Danio rerio si:ch211-285f17.1, Sickle tail protein homolog isoform X14 [A0A2R8QGR2]

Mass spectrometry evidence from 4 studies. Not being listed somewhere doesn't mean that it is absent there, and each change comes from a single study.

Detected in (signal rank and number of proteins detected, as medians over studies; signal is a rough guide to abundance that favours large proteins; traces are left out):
atrium — no. 2300 of 5300 (1 study)
larval trunk — no. 2800 of 5700 (1 study)
ventricle — no. 2600 of 5000 (1 study)
embryo — no. 5000 of 7700 (1 study)

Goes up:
day 28 (late stationary phase) vs day 4 (early exponential phase), in zebrafish PAC2 embryonic cell line cultured cells: 1.9× (n=3)
day 18 (early stationary phase) vs day 7 (mid-exponential phase), in zebrafish PAC2 embryonic cell line cultured cells: 1.5× (n=3)